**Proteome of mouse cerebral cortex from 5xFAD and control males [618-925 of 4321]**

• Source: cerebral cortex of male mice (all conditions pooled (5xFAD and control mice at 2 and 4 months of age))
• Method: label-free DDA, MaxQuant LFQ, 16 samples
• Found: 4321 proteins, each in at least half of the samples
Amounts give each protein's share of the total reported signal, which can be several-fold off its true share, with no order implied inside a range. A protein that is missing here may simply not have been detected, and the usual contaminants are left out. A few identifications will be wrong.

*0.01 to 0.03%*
Abi2; Abr; Acaa2; Acot13; Acsbg1; Actr1b; Adam23; Adap1; Add3; Adh5; Adk; Afg3l2; Agap2; Agk; Ahcy; Aifm1; Aldh7a1; Anxa7; Apoa1; Arfgap1; Arhgap1; Arhgap32; Arhgef2; Arl8b; Arpc5l; Atic; Atp5me.
Atp5mf; Atp5mk; Atp8a1; Bcas1; Blmh; Bpnt1; Btbd8; Cadm1; Cask; Cd81; Cdc42bpb; Cdk5; Celf2; Cenpv; Cfl2; Ckap5; Clip1; Clip2; Clu; Cmpk1; Cndp2; Cnrip1; Cntnap1; Cntnap2; Cops2; Cops4; Coro1b.
Coro2b; Cotl1; Cox6a1; Cox7c; Cpe; Csde1; Cse1l; Csnk2a1; Ctsb; Cul3; Cyb5r3; Dars1; Ddt; Ddx3x/D1Pas1; Diaph2; Diras2; Dnaja1; Dnaja2; Dnm2; Dst; Dync1i1; Echs1; Eea1; Ehd3; Eif3a; Eif4b; Elavl1.
Epn1; Eprs1; Esd; Etfb; Fkbp4; Flot2; Fus; G3bp2; Gabbr2; Gabra1; Ganab; Gars1; Gas7; Gdap1l1; Git1; Gk; Glo1; Glod4; Gna11; Gnai2; Gnaz; Gng12; Gng3; Gpd1; Gria3; Grin2b; Grm2.
Gsk3b; Gsr; Gsta4; Hadhb; Hagh; Hapln1; Hgs; Hint1; Hnrnpa0; Hnrnpr; Hnrnpul2; Hpcal4; Hprt1; Hras; Hsd17b10; Hyou1; Iars2; Idh1; Impa1; Ipo5; Iqsec2; Itpka; Itpr1; Itsn1; Ivd; Kalrn; Kcnab2.
Kgd4; Khdrbs1; Khsrp; Kiaa0513; Kif1a; Kif2a; Klc1; Lancl2; Lap3; Lmnb2; Lrpprc; Lrrc7; Lta4h; Macroh2a1; Madd; Map1lc3a; Mark2; Me3; Mecp2; Mpst; Mt3; Mtcl3; Mthfd1l; Mtpn; Myef2; Myl6; Ncald.
Ndrg3; Ndufa13; Ndufa5; Ndufa6; Ndufab1; Ndufb10; Ndufb4; Ndufc2; Ndufs4; Ndufs5; Ndufs7; Ndufs8; Ndufv2; Necap1; Ngef; Nipsnap1; Nipsnap2; Nme1; Nono; Npm1; Nptxr; Nudc; Nup85; Ogt; Ola1; Omg; Osbpl1a.
Pacs1; Pafah1b2; Pals2; Pcbp1; Pcca; Pcdh1; Pcp4; Pdcd6ip; Pde1a; Pdhx; Pea15; Pgrmc1; Phactr1; Pip4k2b; Plxna4; Ppa1; Ppid; Ppm1e; Ppme1; Ppp1r7; Ppp3cb; Prkar2a; Prkca; Prnp; Prps1; Psip1; Psma3.
Psma5; Psma6; Psma7; Psmb1; Psmb5; Psmc2; Psmc4; Psmc5; Psmd1; Psmd11; Psmd3; Ptges3; Ptk2b; Ptprd; Purb; Pvalb; Pygm; Rab1b; Rab35; Rab3c; Rab5a; Rack1; Rad23b; Rap1gap; Rap2b; Rapgef2; Rasal1.
Rbmxl1; Reep5; Relch; Rgs7; Rpl10a; Rpl12; Rpl13; Rpl15; Rpl17; Rpl26; Rpl8; Rplp0; Rpn1; Rps10; Rps11; Rps18; Rps19; Rps20; Rps23; Rps26; Rps7; Rps8; Rps9; Rpsa; Rtcb; Samm50; Sars1.
Sbf1; Scn2a; Serbp1; Sfxn5; Sh3bgrl3; Shank1; Shank2; Shank3; Skt; Slc2a3; Slc6a1; Slc6a11; Slc8a1; Snd1; Srr; Srsf3; St13; Strap; Syngr1; Timm9; Tmod2; Tnik; Tom1l2; Tspan7; Tst; Ttyh1; Twf2.
Ube2v1; Ugp2; Usp9x; Vcan; Vcl; Vps26b; Vps29; Wars1; Wdr37; Wdr47; Yars1.